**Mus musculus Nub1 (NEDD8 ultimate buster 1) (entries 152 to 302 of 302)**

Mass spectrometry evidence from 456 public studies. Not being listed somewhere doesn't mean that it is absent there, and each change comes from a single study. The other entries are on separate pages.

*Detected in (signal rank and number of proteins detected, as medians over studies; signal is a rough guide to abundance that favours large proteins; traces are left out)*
  embryonic fibroblasts | no. 2700 of 6400 (21 studies, middle half 1900 to 3100)
  kidney glomerulus | no. 3200 of 8800 (1 study)
  right atrium | no. 2500 of 5500 (2 studies, 2100 to 3000)
  diaphragm | no. 2600 of 6100 (1 study)
  brain endothelial cells | no. 2400 of 4900 (4 studies, 1400 to 4400)
  late 1-cell embryo | no. 2500 of 5200 (2 studies, 2300 to 2600)
  microglia | no. 2800 of 6300 (7 studies, 630 to 3500)
  Hoxb8-derived macrophages | no. 2300 of 4300 (1 study)
  striatum | no. 3200 of 8300 (2 studies, 2600 to 3800)
  embryo | no. 2600 of 5400 (2 studies)
  kidney | no. 2800 of 6200 (12 studies, middle half 2300 to 3600)
  lung adenocarcinoma cells | no. 2700 of 5500 (1 study)
  mIMCD-3 cells | no. 2500 of 5100 (2 studies, 2300 to 2800)
  ovary | no. 3000 of 6900 (2 studies, 2200 to 3800)
  skeletal muscle | no. 2300 of 4200 (6 studies, 1100 to 3500)
  quadriceps muscle | no. 2500 of 4700 (2 studies, 1500 to 3500)
  inhibitory forebrain neurons | no. 2200 of 3800 (1 study)
  head | no. 2800 of 5800 (1 study)
  peritoneal mast cells | no. 2500 of 4700 (1 study)
  Neuro-2a cells | no. 3200 of 7200 (2 studies, 2300 to 4000)
  GT1-7 cells | no. 2300 of 3700 (1 study)
  cardiac outflow tract | no. 2900 of 6200 (1 study)
  AML12 cells | no. 2800 of 5800 (2 studies, 1900 to 3700)
  hypothalamus | no. 3000 of 6600 (2 studies, 2700 to 3300)
  pancreatic epithelial cells | no. 2700 of 5400 (1 study)
  right ventricle | no. 2600 of 4900 (2 studies, 2100 to 3100)
  NCU10K cells | no. 2200 of 3600 (1 study)
  soleus muscle | no. 2700 of 5000 (3 studies, 2500 to 3500)
  stomach | no. 3400 of 8000 (2 studies, 3300 to 3500)
  sciatic nerve | no. 3100 of 6400 (5 studies, 1800 to 3600)
  colon epithelial cells | no. 2900 of 5800 (4 studies, 1400 to 3300)
  submandibular gland | no. 2400 of 3900 (1 study)
  Y1 cells | no. 2200 of 3400 (1 study)
  gastrocnemius muscle | no. 2600 of 4700 (2 studies, 1900 to 3400)
  J774A.1 cells | no. 3000 of 5900 (1 study)
  blood myeloid cells | no. 3000 of 6000 (1 study)
  Hoxb8 progenitor cells | no. 2700 of 4800 (1 study)
  sublingual gland | no. 2400 of 3900 (1 study)
  reprogrammed hepatocytes | no. 2400 of 3800 (1 study)
  muscle stem cells | no. 3200 of 6900 (1 study)
  cerebral cortex | no. 3200 of 6700 (6 studies, 1300 to 4600)
  intestinal organoids | no. 2600 of 4600 (1 study)
  thoracic aorta | no. 3500 of 7900 (1 study)
  forebrain excitatory neurons | no. 2700 of 4700 (1 study)
  tenocytes | no. 3100 of 6200 (1 study)
  Hoxb8-derived neutrophils | no. 2500 of 3900 (1 study)
  intestine | no. 3500 of 7600 (3 studies, 1600 to 3800)
  pancreatic islets | no. 3400 of 7200 (4 studies, 2700 to 4000)
  astrocytes | no. 3300 of 6800 (2 studies, 2700 to 4000)
  small intestine | no. 3400 of 6900 (1 study)
  C2C12 myotubes | no. 3000 of 5400 (2 studies, 1900 to 4000)
  heart | no. 2700 of 4400 (11 studies, middle half 2100 to 3600)
  brain | no. 3200 of 6000 (16 studies, middle half 2600 to 3500)
  left ventricle | no. 2900 of 4900 (3 studies, 2000 to 3200)
  paw skin | no. 3400 of 6900 (2 studies, 2800 to 4100)
  pancreatic cancer organoids | no. 3000 of 5100 (1 study)
  Pfa1 cells | no. 2700 of 4100 (1 study)
  gonadal white adipocytes | no. 3600 of 7600 (1 study)
  primary myoblasts | no. 3300 of 6000 (1 study)
  Hepa 1-6 cells | no. 3800 of 7800 (1 study)
  spinal cord neural stem cells | no. 3200 of 5400 (1 study)
  cortical GFP-negative cells | no. 3000 of 4700 (1 study)
  epididymal white adipose tissue | no. 3500 of 6200 (3 studies, 2300 to 3600)
  cortical neurons | no. 3400 of 5900 (4 studies, 2400 to 5500)
  neocortex | no. 3200 of 5100 (1 study)
  cerebellum | no. 3400 of 5700 (2 studies, 2900 to 3900)
  MIN6 cells | no. 3400 of 5600 (2 studies, 1800 to 5000)
  preMegE bone marrow progenitors | no. 2900 of 4200 (1 study)
  brown adipose tissue | no. 3600 of 6000 (4 studies, 3200 to 4100)
  prefrontal cortex | no. 3600 of 6200 (3 studies, 3400 to 4100)
  subcutaneous white adipose tissue | no. 3900 of 6900 (2 studies)
  adipose tissue | no. 3800 of 6500 (1 study)
  retina | no. 4100 of 7300 (3 studies, 1600 to 4800)
  pancreatic cancer cells | no. 4100 of 7100 (1 study)
  splenic red pulp macrophages | no. 4100 of 6400 (1 study)
  kidney tubules | no. 4100 of 6600 (1 study)
  neuroblastoma tumor | no. 4800 of 8200 (2 studies, 4400 to 5200)
  primary neurons | no. 5300 of 9200 (1 study)
  hippocampus | no. 4700 of 7300 (5 studies, 2000 to 5100)
  forearm bone | no. 4400 of 6400 (1 study)
  mammary xenograft tumor (Homo sapiens with Mus musculus) | no. 5200 of 8300 (1 study)
  hepatoma cells | no. 5900 of 8600 (1 study)

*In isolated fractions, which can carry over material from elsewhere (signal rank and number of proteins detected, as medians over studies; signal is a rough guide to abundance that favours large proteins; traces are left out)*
  T-cell blasts, T-cell immunological synaptosomes | no. 130 of 3300 (1 study)
  T-cell blasts, exosomes | no. 250 of 3500 (1 study)
  embryonic stem cells, chromatin | no. 810 of 5700 (2 studies, 590 to 1000)
  heart left ventricle, soluble fraction | no. 1000 of 5500 (1 study)
  stem cells, chromatin | no. 980 of 4300 (1 study)
  liver, post-nuclear supernatant | no. 970 of 3800 (1 study)
  bone marrow neutrophils, neutrophil extracellular traps | no. 1300 of 4600 (1 study)
  early differentiated embryonic stem cells, chromatin | no. 1300 of 4200 (1 study)
  bone marrow, cytoplasm | no. 1700 of 7300 (1 study)
  brain microvessels, microvascular fragments | no. 2200 of 9100 (1 study)

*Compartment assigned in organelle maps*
  cytoplasm | liver

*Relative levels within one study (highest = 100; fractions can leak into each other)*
  blastocyst 100, morula 82, 8-cell embryo 20, 4-cell embryo 11, down to 2-cell embryo 2
  brain 100, liver 90, kidney 57
  morula 100, blastocyst 85, 8-cell embryo 70, 4-cell embryo 40, down to late 1-cell embryo 26
  BV-2 cells 100, cultured microglia 54, microglia 47
  dorsal root ganglion 100, paw skin 92, sciatic nerve 73, dorsal spinal cord 38
  fractions of neural stem cells: cytosol 100, whole 61, nucleus 16

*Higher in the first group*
  mouse oocytes and preimplantation embryos; 8-cell embryo vs 4-cell embryo: 1.8-fold (n=3)
  primary B cells from mouse lymph nodes, activated in culture; rapamycin vs no rapamycin, both with anti-IgM + anti-CD40 + IL-4: 1.5-fold (n=3)
  B cells purified from lymph nodes of adult C57BL/6 mice; anti-CD40 + IL-4 (40 h) vs naive: 1.6-fold (n=3)
  B cells purified from lymph nodes of adult C57BL/6 mice; anti-IgM (40 h) vs naive: 1.5-fold (n=3)
  B cells purified from lymph nodes of adult C57BL/6 mice; anti-IgM + anti-CD40 (40 h) vs naive: 1.7-fold (n=3)
  B cells purified from lymph nodes of adult C57BL/6 mice; anti-IgM + anti-CD40 + IL-4 (40 h) vs naive: 2.5-fold (n=3)
  B cells purified from lymph nodes of adult C57BL/6 mice; anti-IgM + IL-4 (40 h) vs naive: 2.3-fold (n=3)
  blastocysts from C57BL/6J female x PWK/PhJ male mice, cultured in vitro from 8-cell embryos vs full-grown oocytes of C57BL/6J female mice; blastocyst vs full-grown oocyte: 2-fold (n=2)
  mouse embryonic fibroblasts and early iPSC colonies during reprogramming with Yamanaka factors; day 3 vs day 0 of reprogramming, wild-type: 4.3-fold (n=3)
  mouse embryonic fibroblasts and early iPSC colonies during reprogramming with Yamanaka factors; day 3 vs day 0 of reprogramming, CYLD-deficient: 5.4-fold (n=3)
  mouse EPP2 pancreatic cancer cells with doxycycline-induced Cas9; 50 nM rapamycin (40 h) vs DMSO in Elp3 knockout cells: 1.5-fold (n=5)
  kidney of 21-month-old male C57BL/6J mice; young plasma sEV injection vs PBS injection: 1.3-fold (n=4)
  kidney of adult male C57BL/6 mice; sepsis-associated acute kidney injury vs sepsis without kidney injury, both 24 h after LPS: 2.3-fold (n=6)
  mouse kidney medullary (KM) cells; ethanol vs untreated, in wild-type cells: 2.7-fold (n=3)
  mouse kidney medullary (KM) cells; ethanol vs untreated, in Bbs4 knockout cells: 2.4-fold (n=3)
  cytoplasmic fraction of livers from 3-month-old C57BL/6 mice; hepatocyte-specific Atg7 knockout vs control: 2.8-fold
  mouse oocytes and pre-implantation embryos, zona pellucida removed; morula vs 8-cell embryo: 4-fold (n=2)
  oocytes isolated from mouse ovaries; postnatal day 5 vs day 2: 1.6-fold (n=6)
  phagosomes isolated from RAW264.7 mouse macrophages; IFN-γ activation vs resting: 2-fold (n=3)
  sorted male germ cells from mouse testis; round spermatids vs late diplotene spermatocytes: 2.3-fold (n=3)
  flow-sorted splenic CD4+ T cells from Plasmodium chabaudi-infected mice at day 6 of infection; activated (CD11a-positive) vs control (CD11a-negative) CD4+ T cells, in P2rx7 knockout mice: quantified only in P2rx7-/- activated (n=3)

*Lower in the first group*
  EpCAM+ colonic epithelial cells sorted from distal colon of C57BL/6 mice; wild-type C. rodentium-attached cells (6 dpi) vs uninfected: 1.9-fold (n=3)
  EpCAM+ colonic epithelial cells sorted from distal colon of C57BL/6 mice; CRM12 C. rodentium-attached cells (6 dpi) vs uninfected: 2-fold (n=3)
  EpCAM+ colonic epithelial cells sorted from distal colon of C57BL/6 mice; C. rodentium-attached vs non-attached cells, CRM12 infection at 6 dpi: 1.3-fold (n=3)
  mouse embryonic fibroblasts and early iPSC colonies during reprogramming with Yamanaka factors; CYLD-deficient vs wild-type, day 4 of reprogramming: 2.1-fold (n=3)
  forepaws of mice; RDEB vs wild type, 3-4 weeks old: quantified only in WT 4 wk (n=3)
  mouse embryonic stem cell-derived gastruloids; 96 h vs 0 h: 1.8-fold (n=3)
  mouse embryonic stem cell-derived gastruloids; 120 h vs 0 h: 1.8-fold (n=3)
  immortalized bone-marrow-derived macrophages from mice; extracellular lipid IVa vs extracellular Kdo2-lipid A (1 ng/mL, 24 h): 1.5-fold (n=3)
  inguinal white adipose tissue of adult male C57BL/6J mice; high-fat diet-induced obesity vs chow-fed control: 2.1-fold (n=5)
  whole lenses of postnatal day 1 C57BL/6J mice; K6W-Ub transgenic vs wild type, at postnatal day 1: 1.5-fold (n=3)
  liver of BALB/c nude mice; SEKI melanoma xenograft cachexia vs tumour-free controls, females: 1.7-fold (n=2)
  liver of BALB/c nude mice; SEKI melanoma xenograft cachexia vs tumour-free controls, males: 1.5-fold (n=2)
  cytoplasmic fraction of livers from 3-month-old C57BL/6 mice; p62 T352A knock-in vs p62 wild type, both with hepatocyte Atg7 knockout: 2.5-fold
  mouse NIH-3T3 fibroblasts; valinomycin vs vehicle: 2-fold (n=3)
  mouse NIH/3T3 fibroblasts; cycloheximide vs control: 2.5-fold (n=4)
  sorted blood reticulocytes of mice; Maea conditional knockout vs wild type: 1.4-fold (n=3)

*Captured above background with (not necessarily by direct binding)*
  phagosome lumen proximity-labeling pull-downs from immortalized mouse bone marrow-derived macrophages; HRP-coated E. coli phagosome labeling vs unlabeled E. coli control: 2.7-fold (n=3)

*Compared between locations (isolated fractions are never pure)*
  extracellular vesicles from mouse 4T1 breast cancer cells; MoVes vs large EVs: 4.3-fold lower (n=3)
  Mus musculus; isolated brain endothelial cells vs full brain tissue: 2-fold higher (n=4)
  Mus musculus; dorsal spinal cord vs dorsal root ganglia: 2.4-fold lower (n=6)
  fractions of E14 mouse embryonic stem cells; nuclear extract vs cytosolic fraction: 4.6-fold lower (n=2)
  FACS-sorted cells from mouse embryonic stem cell-derived gastruloids; BFP-positive vs reporter-negative cells: 1.9-fold higher (n=3)
  Mus musculus; kidney vs brain: 1.8-fold lower (n=2)
  Mus musculus nuclear extract; kidney vs liver, ZT7: 1.7-fold lower (n=3)
  Mus musculus; liver vs brain: 1.6-fold higher (n=2)
  mouse neural stem cells; nucleus vs cytosol: 6.2-fold lower (n=4)
  Mus musculus T-cell blasts; TIS vs parental cell lysate: 5.4-fold higher (n=3)
  Mus musculus T-cell blasts; exosomes vs parental cell lysate: 5.3-fold lower (n=3)
  Mus musculus T-cell blasts; TIS vs parental cell lysate: 3.9-fold lower (n=3)
  Mus musculus T-cell blasts; exosomes vs parental cell lysate: 1.6-fold higher (n=3)

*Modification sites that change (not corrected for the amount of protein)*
  S488 phosphorylation (P54729): mouse NMuMG mammary epithelial cells stably expressing the indicated construct; Fgfr2 lacking exon 18 overexpression vs GFP: 2-fold lower (n=4)